Canis lupus PCBP2 (Uncharacterized protein) [E2RCF9]

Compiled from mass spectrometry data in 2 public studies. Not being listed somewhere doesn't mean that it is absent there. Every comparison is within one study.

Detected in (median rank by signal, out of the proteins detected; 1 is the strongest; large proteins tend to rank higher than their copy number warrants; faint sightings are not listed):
endothelial colony-forming cells  no. 140 of 7200 (1 study)

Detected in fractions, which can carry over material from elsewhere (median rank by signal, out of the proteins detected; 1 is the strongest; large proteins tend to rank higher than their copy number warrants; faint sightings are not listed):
distal colon, mucus  no. 490 of 3600 (1 study)
proximal colon, mucus  no. 680 of 3200 (1 study)
jejunum, mucus  no. 780 of 3500 (1 study)
ileum, mucus  no. 870 of 3100 (1 study)
duodenum, mucus  no. 920 of 3300 (1 study)